## Serum anionic metabolites of female BALB/c mice fed a fiber-rich versus a fiber-free diet

Specific-pathogen-free female BALB/c mice were fed a fiber-rich or a fiber-free diet for 40 days. Serum organic acids and other anions were then compared by capillary electrophoresis–mass spectrometry in negative ion mode. Gut bacteria ferment dietary fiber into short-chain fatty acids and transform plant compounds, and these products reach the blood; here, however, serum butyric acid was lower on the fiber-rich diet than on the fiber-free diet.

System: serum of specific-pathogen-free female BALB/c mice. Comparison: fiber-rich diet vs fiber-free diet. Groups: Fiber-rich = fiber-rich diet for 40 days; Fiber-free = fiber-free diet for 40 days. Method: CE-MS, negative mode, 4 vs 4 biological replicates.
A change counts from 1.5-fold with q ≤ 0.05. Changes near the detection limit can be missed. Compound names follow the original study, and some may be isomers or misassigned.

Of 60 compounds tested, 1 was higher and 3 lower in “Fiber-rich” than in “Fiber-free”.

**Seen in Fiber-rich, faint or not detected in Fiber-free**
molecule	replicates_detected
Hippuric acid	4/4

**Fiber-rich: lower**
molecule	factor	consistent_replicates
3-Hydroxybutyric acid	6.1-fold	4/4
2-Hydroxyisobutyric acid	3.3-fold	4/4
Butyric acid	2.9-fold	4/4

Hippuric acid is detected on the fiber-rich diet but not on the fiber-free diet. It is formed when gut bacteria break down plant phenolics to benzoic acid, which the liver then conjugates with glycine. The ketone body 3-hydroxybutyrate is lower on the fiber-rich diet; the diets differ in more than fiber, so changes in energy metabolism may reflect other aspects of their composition.